**Pseudomonas putida edd 6-phosphogluconate dehydratase**

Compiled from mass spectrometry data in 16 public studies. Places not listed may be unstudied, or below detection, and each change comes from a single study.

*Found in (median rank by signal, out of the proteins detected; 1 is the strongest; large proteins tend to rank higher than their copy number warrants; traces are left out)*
cultured cells: rank 120 of 2100 (14 studies, middle half 82 to 300)

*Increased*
membrane-enriched fraction of cultured Pseudomonas putida BIRD-1 ΔaepXVW mutant cells; 2-aminoethylphosphonate as sole phosphorus source vs low phosphate: 7.2× (n=3)
Pseudomonas putida KT2440 cells in early exponential growth; 30 mM NaF vs no NaF in PP_3125 deletion: 1.5× (n=3)
genome-reduced Pseudomonas putida KT2440 SEM1.4 cells grown on acetate minimal medium; gacA E197K and fabB L77P double mutant vs parental strain, both grown in 100 mM acetate: 2.6× (n=4)

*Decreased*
engineered Pseudomonas putida KT2440 strain 2162 cells; fleQ deletion vs parent strain: 1.7× (n=4)
Pseudomonas putida KT2440 wild-type strain cultures; acetate vs glucose as carbon source: 7.5× (n=3)
Pseudomonas putida KT2440 wild-type strain cultures; glucose with acetate vs glucose alone: 1.7× (n=3)
rhamnolipid-producing Pseudomonas putida JAG1 (KT2440 derivative) cells grown in M9 mineral medium; acetate vs glucose as sole carbon source: 7.9× (n=5)